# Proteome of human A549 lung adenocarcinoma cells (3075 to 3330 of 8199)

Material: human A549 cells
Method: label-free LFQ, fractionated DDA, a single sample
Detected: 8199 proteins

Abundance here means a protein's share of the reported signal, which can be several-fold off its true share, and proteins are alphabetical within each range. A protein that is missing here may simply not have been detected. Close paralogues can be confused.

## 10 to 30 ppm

| gene | accession | name |
| --- | --- | --- |
| A0A1W2PRB8 | A0A1W2PRB8 | Cofactor required for Sp1 transcriptional activation subunit 6 |
| AAK1 | Q2M2I8 | AP2-associated protein kinase 1 |
| AAMP | Q13685 | Angio-associated migratory cell protein |
| AARS2 | Q5JTZ9 | Alanine--tRNA ligase, mitochondrial |
| ABHD11 | Q8NFV4 | sn-1-specific diacylglycerol lipase ABHD11 |
| ABTB3 | A6QL63 | Ankyrin repeat- and BTB/POZ domain-containing protein 3 |
| ACP2 | P11117 | Lysosomal acid phosphatase |
| ACT | Q562Z4 | Actin-like protein |
| ACY1 | Q03154 | Aminoacylase-1 |
| ADAM17 | P78536 | Disintegrin and metalloproteinase domain-containing protein 17 |
| ADD3 | Q9UEY8 | Gamma-adducin |
| ALG1 | Q9BT22 | Chitobiosyldiphosphodolichol beta-mannosyltransferase |
| ALKBH5 | Q6P6C2 | RNA demethylase ALKBH5 |
| ALPK2 | Q86TB3 | Alpha-protein kinase 2 |
| ANAPC2 | Q9UJX6 | Anaphase-promoting complex subunit 2 |
| ANKRD17 | O75179 | Ankyrin repeat domain-containing protein 17 |
| ANO6 | Q4KMQ2 | Anoctamin-6 |
| ANPEP | P15144 | Aminopeptidase N |
| APOL2 | Q9BQE5 | Apolipoprotein L2 |
| ARFGAP3 | Q9NP61 | ADP-ribosylation factor GTPase-activating protein 3 |
| ARHGEF18 | A0A3B3IPE9 | Rho/Rac guanine nucleotide exchange factor 18 |
| ARHGEF7 | Q14155 | Rho guanine nucleotide exchange factor 7 |
| ARL2 | P36404 | ADP-ribosylation factor-like protein 2 |
| ATG16L1 | Q676U5 | Autophagy-related protein 16-1 |
| ATG7 | O95352 | Ubiquitin-like modifier-activating enzyme ATG7 |
| ATM | Q13315 | Serine-protein kinase ATM |
| B4GALT1 | P15291 | Beta-1,4-galactosyltransferase 1 |
| B4GALT4 | O60513 | Beta-1,4-galactosyltransferase 4 |
| BLOC1S2 | Q6QNY1 | Biogenesis of lysosome-related organelles complex 1 subunit 2 |
| BPHL | Q86WA6 | Serine hydrolase BPHL |
| C15orf38-AP3S2 | A0A0A6YYH1 | Arpin |
| C8orf33 | Q9H7E9 | UPF0488 protein C8orf33 |
| C9orf78 | Q9NZ63 | Splicing factor C9orf78 |
| CARM1 | Q86X55 | Histone-arginine methyltransferase CARM1 |
| CARS2 | Q9HA77 | Probable cysteine--tRNA ligase, mitochondrial |
| CBX8 | Q9HC52 | Chromobox protein homolog 8 |
| CCDC9 | Q9Y3X0 | Coiled-coil domain-containing protein 9 |
| CCDC97 | Q96F63 | Coiled-coil domain-containing protein 97 |
| CCNK | O75909 | Cyclin-K |
| CDC123 | O75794 | Translation initiation factor eIF2 assembly protein |
| CDC16 | Q13042 | Cell division cycle protein 16 homolog |
| CDC42EP4 | Q9H3Q1 | Cdc42 effector protein 4 |
| CFDP1 | Q9UEE9 | Craniofacial development protein 1 |
| CGGBP1 | Q9UFW8 | CGG triplet repeat-binding protein 1 |
| CHCHD2/CHCHD2P9 | Q9Y6H1 | Coiled-coil-helix-coiled-coil-helix domain-containing protein 2 |
| CHMP2B | Q9UQN3 | Charged multivesicular body protein 2b |
| CHMP3 | Q9Y3E7 | Charged multivesicular body protein 3 |
| CHURC1-FNTB | B4DL54 | Protein farnesyltransferase subunit beta |
| CLCC1 | Q96S66 | Chloride channel CLIC-like protein 1 |
| CLIP2 | Q9UDT6 | CAP-Gly domain-containing linker protein 2 |
| CLU | P10909 | Clusterin |
| CMSS1 | Q9BQ75 | Protein CMSS1 |
| CNOT2 | Q9NZN8 | CCR4-NOT transcription complex subunit 2 |
| COG2 | Q14746 | Conserved oligomeric Golgi complex subunit 2 |
| COG5 | Q9UP83 | Conserved oligomeric Golgi complex subunit 5 |
| COQ9 | O75208 | Ubiquinone biosynthesis protein COQ9, mitochondrial |
| CSNK1E | P49674 | Casein kinase I isoform epsilon |
| DCK | P27707 | Deoxycytidine kinase |
| DDRGK1 | Q96HY6 | DDRGK domain-containing protein 1 |
| DICER1 | Q9UPY3 | Endoribonuclease Dicer |
| DLGAP5 | Q15398 | Disks large-associated protein 5 |
| DNAJC1 | Q96KC8 | DnaJ homolog subfamily C member 1 |
| DNMBP | Q6XZF7 | Dynamin-binding protein |
| DPM3 | Q9P2X0 | Dolichol-phosphate mannosyltransferase subunit 3 |
| EIF2B5 | Q13144 | Translation initiation factor eIF2B subunit epsilon |
| EMC7 | Q9NPA0 | Endoplasmic reticulum membrane protein complex subunit 7 |
| EML2 | O95834 | Echinoderm microtubule-associated protein-like 2 |
| EMP3 | P54852 | Epithelial membrane protein 3 |
| ERI3 | O43414 | ERI1 exoribonuclease 3 |
| EVPL | Q92817 | Envoplakin |
| EXOC1 | Q9NV70 | Exocyst complex component 1 |
| EXOC2 | Q96KP1 | Exocyst complex component 2 |
| EXOC8 | Q8IYI6 | Exocyst complex component 8 |
| EXOSC1 | Q9Y3B2 | Exosome complex component CSL4 |
| EXOSC2 | Q13868 | Exosome complex component RRP4 |
| EXOSC5 | Q9NQT4 | Exosome complex component RRP46 |
| EXOSC8 | Q96B26 | Exosome complex component RRP43 |
| FASTKD5 | Q7L8L6 | FAST kinase domain-containing protein 5, mitochondrial |
| FNBP1L | Q5T0N5 | Formin-binding protein 1-like |
| GALNS | P34059 | N-acetylgalactosamine-6-sulfatase |
| GDA | Q9Y2T3 | Guanine deaminase |
| GHDC | Q8N2G8 | GH3 domain-containing protein |
| GHITM | Q9H3K2 | Growth hormone-inducible transmembrane protein |
| GLYR1 | K7EMM8 | Cytokine-like nuclear factor N-PAC |
| GOLPH3 | Q9H4A6 | Golgi phosphoprotein 3 |
| GSK3A | P49840 | Glycogen synthase kinase-3 alpha |
| GTF2E1 | P29083 | General transcription factor IIE subunit 1 |
| GTPBP10 | A4D1E9 | GTP-binding protein 10 |
| GYS1 | P13807 | Glycogen [starch] synthase, muscle |
| HACD2 | Q6Y1H2 | Very-long-chain (3R)-3-hydroxyacyl-CoA dehydratase 2 |
| HDAC7 | Q8WUI4 | Histone deacetylase 7 |
| HDDC2 | Q7Z4H3 | 5'-deoxynucleotidase HDDC2 |
| HEATR5B | Q9P2D3 | HEAT repeat-containing protein 5B |
| HIKESHI | Q53FT3 | Protein Hikeshi |
| HIP1R | O75146 | Huntingtin-interacting protein 1-related protein |
| HSP90AB4P | Q58FF6 | Putative heat shock protein HSP 90-beta 4 |
| HTT | P42858 | Huntingtin |
| IFI35 | P80217 | Interferon-induced 35 kDa protein |
| IFT27 | Q9BW83 | Intraflagellar transport protein 27 homolog |
| IKBKB | O14920 | Inhibitor of nuclear factor kappa-B kinase subunit beta |
| INTS7 | Q9NVH2 | Integrator complex subunit 7 |
| IQGAP2 | Q13576 | Ras GTPase-activating-like protein IQGAP2 |
| ITCH | Q96J02 | E3 ubiquitin-protein ligase Itchy homolog |
| ITSN2 | Q9NZM3 | Intersectin-2 |
| IWS1 | Q96ST2 | Protein IWS1 homolog |
| KIF1B | O60333 | Kinesin-like protein KIF1B |
| KIF22 | Q14807 | Kinesin-like protein KIF22 |
| KLC4 | Q9NSK0 | Kinesin light chain 4 |
| KRT2 | P35908 | Keratin, type II cytoskeletal 2 epidermal |
| L2HGDH | Q9H9P8 | L-2-hydroxyglutarate dehydrogenase, mitochondrial |
| LARS2 | Q15031 | Leucine--tRNA ligase, mitochondrial |
| LIMA1 | Q9UHB6 | LIM domain and actin-binding protein 1 |
| LRP1 | Q07954 | Prolow-density lipoprotein receptor-related protein 1 |
| LSM4 | Q9Y4Z0 | U6 snRNA-associated Sm-like protein LSm4 |
| MAD2L1 | Q13257 | Mitotic spindle assembly checkpoint protein MAD2A |
| MALT1 | Q9UDY8 | Mucosa-associated lymphoid tissue lymphoma translocation protein 1 |
| MAP2K3 | P46734 | Dual specificity mitogen-activated protein kinase kinase 3 |
| MAP4K4 | E7EN19 | non-specific serine/threonine protein kinase |
| MAP7D1 | Q3KQU3 | MAP7 domain-containing protein 1 |
| MED1 | Q15648 | Mediator of RNA polymerase II transcription subunit 1 |
| MED12 | Q93074 | Mediator of RNA polymerase II transcription subunit 12 |
| MET | P08581 | Hepatocyte growth factor receptor |
| MGLL | Q99685 | Monoglyceride lipase |
| MIEN1 | Q9BRT3 | Migration and invasion enhancer 1 |
| MLH1 | P40692 | DNA mismatch repair protein Mlh1 |
| MLKL | Q8NB16 | Mixed lineage kinase domain-like protein |
| MRPL14 | Q6P1L8 | Large ribosomal subunit protein uL14m |
| MRPL16 | Q9NX20 | Large ribosomal subunit protein uL16m |
| MRPL41 | Q8IXM3 | Large ribosomal subunit protein mL41 |
| MRPS10 | P82664 | Small ribosomal subunit protein uS10m |
| MRPS12 | O15235 | Small ribosomal subunit protein uS12m |
| MRPS24 | Q96EL2 | Small ribosomal subunit protein uS3m |
| MSRB2 | Q9Y3D2 | Methionine-R-sulfoxide reductase B2, mitochondrial |
| MTPAP | Q9NVV4 | Poly(A) RNA polymerase, mitochondrial |
| MVD | P53602 | Diphosphomevalonate decarboxylase |
| MVK | Q03426 | Mevalonate kinase |
| MYLK | Q15746 | Myosin light chain kinase, smooth muscle |
| NAA20 | P61599 | N-alpha-acetyltransferase 20 |
| NADK2 | Q4G0N4 | NAD kinase 2, mitochondrial |
| NBAS | A2RRP1 | NBAS subunit of NRZ tethering complex |
| NBEAL2 | Q6ZNJ1 | Neurobeachin-like protein 2 |
| NCBP3 | Q53F19 | Nuclear cap-binding protein subunit 3 |
| NCK1 | P16333 | SH2/SH3 adapter protein NCK1 |
| NDC1 | Q9BTX1 | Nucleoporin NDC1 |
| NDUFAF4 | Q9P032 | NADH dehydrogenase [ubiquinone] 1 alpha subcomplex assembly factor 4 |
| NDUFAF7 | Q7L592 | Protein arginine methyltransferase NDUFAF7, mitochondrial |
| NDUFC2/NDUFC2-KCTD14 | O95298 | NADH dehydrogenase [ubiquinone] 1 subunit C2 |
| NFIC | P08651 | Nuclear factor 1 C-type |
| NFU1 | Q9UMS0 | NFU1 iron-sulfur cluster scaffold homolog, mitochondrial |
| NIPBL | Q6KC79 | Nipped-B-like protein |
| NMI | Q13287 | N-myc-interactor |
| NOL9 | Q5SY16 | Polynucleotide 5'-hydroxyl-kinase NOL9 |
| NPEPL1 | Q8NDH3 | Probable aminopeptidase NPEPL1 |
| NT5C3 | A0A090N7U2 | 5-nucleotidase |
| OCRL | Q01968 | Inositol polyphosphate 5-phosphatase OCRL |
| ODR4 | Q5SWX8 | Protein odr-4 homolog |
| OPLAH | O14841 | 5-oxoprolinase |
| OSTF1 | Q92882 | Osteoclast-stimulating factor 1 |
| PBRM1 | Q86U86 | Protein polybromo-1 |
| PCCB | P05166 | Propionyl-CoA carboxylase beta chain, mitochondrial |
| PDPR | Q8NCN5 | Pyruvate dehydrogenase phosphatase regulatory subunit, mitochondrial |
| PDZD8 | Q8NEN9 | PDZ domain-containing protein 8 |
| PEG10 | Q86TG7 | Retrotransposon-derived protein PEG10 |
| PELO | Q9BRX2 | Protein pelota homolog |
| PEX11B | O96011 | Peroxisomal membrane protein 11B |
| PHAX | Q9H814 | Phosphorylated adapter RNA export protein |
| PHC2 | Q8IXK0 | Polyhomeotic-like protein 2 |
| PHLDB2 | Q86SQ0 | Pleckstrin homology-like domain family B member 2 |
| PIGK | Q92643 | GPI-anchor transamidase |
| PKN1 | Q16512 | Serine/threonine-protein kinase N1 |
| PLEKHA6 | Q9Y2H5 | Pleckstrin homology domain-containing family A member 6 |
| PLIN2 | Q99541 | Perilipin-2 |
| POLE | Q07864 | DNA polymerase epsilon catalytic subunit A |
| POLR1D | P0DPB6 | DNA-directed RNA polymerases I and III subunit RPAC2 |
| POLR2L | P62875 | DNA-directed RNA polymerases I, II, and III subunit RPABC5 |
| PPP1R9B | Q96SB3 | Neurabin-2 |
| PPP2R5C | Q13362 | Serine/threonine-protein phosphatase 2A 56 kDa regulatory subunit gamma isoform |
| PRKAG1 | P54619 | 5'-AMP-activated protein kinase subunit gamma-1 |
| PRKCI | B5BUK7 | Protein kinase C |
| PRKD2 | Q9BZL6 | Serine/threonine-protein kinase D2 |
| PTGR2 | Q8N8N7 | Prostaglandin reductase 2 |
| PTP4A2 | Q12974 | Protein tyrosine phosphatase type IVA 2 |
| PTPN6 | P29350 | Tyrosine-protein phosphatase non-receptor type 6 |
| QRICH1 | Q2TAL8 | Transcriptional regulator QRICH1 |
| RAB32 | Q13637 | Ras-related protein Rab-32 |
| RABEP2 | Q9H5N1 | Rab GTPase-binding effector protein 2 |
| RACGAP1 | Q9H0H5 | Rac GTPase-activating protein 1 |
| RAD23A | P54725 | UV excision repair protein RAD23 homolog A |
| RAP2B | P61225 | Ras-related protein Rap-2b |
| RBBP6 | Q7Z6E9 | E3 ubiquitin-protein ligase RBBP6 |
| RBBP9 | O75884 | Serine hydrolase RBBP9 |
| RBM15 | Q96T37 | RNA-binding protein 15 |
| RCC1L | Q96I51 | RCC1-like G exchanging factor-like protein |
| RCOR1 | Q9UKL0 | REST corepressor 1 |
| RMDN1 | Q96DB5 | Regulator of microtubule dynamics protein 1 |
| RRP8 | O43159 | Ribosomal RNA-processing protein 8 |
| SBNO1 | A3KN83 | Protein strawberry notch homolog 1 |
| SCARB2 | Q14108 | Lysosome membrane protein 2 |
| SCD | O00767 | Stearoyl-CoA desaturase |
| SCLY | Q96I15 | Selenocysteine lyase |
| SEC24D | O94855 | Protein transport protein Sec24D |
| SEC62 | Q99442 | Translocation protein SEC62 |
| SETD7 | Q8WTS6 | Histone-lysine N-methyltransferase SETD7 |
| SFSWAP | Q12872 | Splicing factor, suppressor of white-apricot homolog |
| SLC25A4 | P12235 | ADP/ATP translocase 1 |
| SMAD4 | Q13485 | Mothers against decapentaplegic homolog 4 |
| SMARCB1 | Q12824 | SWI/SNF-related matrix-associated actin-dependent regulator of chromatin subfamily B member 1 |
| SMARCD1 | Q96GM5 | SWI/SNF-related matrix-associated actin-dependent regulator of chromatin subfamily D member 1 |
| SMN1 | Q16637 | Survival motor neuron protein |
| SPAG5 | Q96R06 | Sperm-associated antigen 5 |
| SPART | Q8N0X7 | Spartin |
| SPAST | Q9UBP0 | Spastin |
| SSU72 | Q9NP77 | RNA polymerase II subunit A C-terminal domain phosphatase SSU72 |
| STK39 | Q9UEW8 | STE20/SPS1-related proline-alanine-rich protein kinase |
| STRN4 | Q9NRL3 | Striatin-4 |
| SUSD2 | Q9UGT4 | Sushi domain-containing protein 2 |
| TAB1 | Q15750 | TGF-beta-activated kinase 1 and MAP3K7-binding protein 1 |
| TAF6L | Q9Y6J9 | TAF6-like RNA polymerase II p300/CBP-associated factor-associated factor 65 kDa subunit 6L |
| TAP1 | Q03518 | Antigen peptide transporter 1 |
| TBC1D13 | Q9NVG8 | TBC1 domain family member 13 |
| TBC1D4 | O60343 | TBC1 domain family member 4 |
| TCAF1 | Q9Y4C2 | TRPM8 channel-associated factor 1 |
| TCEAL4 | Q96EI5 | Transcription elongation factor A protein-like 4 |
| TFIP11 | Q9UBB9 | Tuftelin-interacting protein 11 |
| THOC7 | Q6I9Y2 | THO complex subunit 7 |
| TMT1B | Q6UX53 | Thiol S-methyltransferase TMT1B |
| TOMM5 | Q8N4H5 | Mitochondrial import receptor subunit TOM5 homolog |
| TPD52L1 | Q16890 | Tumor protein D53 |
| TPMT | P51580 | Thiopurine S-methyltransferase |
| TRADD | Q15628 | Tumor necrosis factor receptor type 1-associated DEATH domain protein |
| TRIM4 | Q9C037 | E3 ubiquitin-protein ligase TRIM4 |
| TRIM56 | Q9BRZ2 | E3 ubiquitin-protein ligase TRIM56 |
| TRIP4 | Q15650 | Activating signal cointegrator 1 |
| TRMT61A | Q96FX7 | tRNA (adenine(58)-N(1))-methyltransferase catalytic subunit TRMT61A |
| TRUB1 | Q8WWH5 | Pseudouridylate synthase TRUB1 |
| TXNRD2 | Q9NNW7 | Thioredoxin reductase 2, mitochondrial |
| TYMP | P19971 | Thymidine phosphorylase |
| UBE2D3 | P61077 | Ubiquitin-conjugating enzyme E2 D3 |
| UBE2E2 | Q96LR5 | Ubiquitin-conjugating enzyme E2 E2 |
| UBE2G2 | P60604 | Ubiquitin-conjugating enzyme E2 G2 |
| UBE4B | O95155 | Ubiquitin conjugation factor E4 B |
| UBR7 | Q8N806 | Putative E3 ubiquitin-protein ligase UBR7 |
| UPP1 | Q16831 | Uridine phosphorylase 1 |
| UQCC2 | Q9BRT2 | Ubiquinol-cytochrome c reductase complex assembly factor 2 |
| URB2 | Q14146 | Unhealthy ribosome biogenesis protein 2 homolog |
| VAMP7 | P51809 | Vesicle-associated membrane protein 7 |
| VIPAS39 | Q9H9C1 | Spermatogenesis-defective protein 39 homolog |
| VMA12 | Q8N511 | Vacuolar ATPase assembly protein VMA12 |
| VPS52 | Q8N1B4 | Vacuolar protein sorting-associated protein 52 homolog |
| VTI1B | Q9UEU0 | Vesicle transport through interaction with t-SNAREs homolog 1B |
| WASF2 | Q9Y6W5 | Actin-binding protein WASF2 |
| WDFY1 | Q8IWB7 | WD repeat and FYVE domain-containing protein 1 |
| WDR70 | Q9NW82 | WD repeat-containing protein 70 |
| YIPF5 | Q969M3 | Protein YIPF5 |
| ZFPL1 | O95159 | Zinc finger protein-like 1 |
| ZNF579 | Q8NAF0 | Zinc finger protein 579 |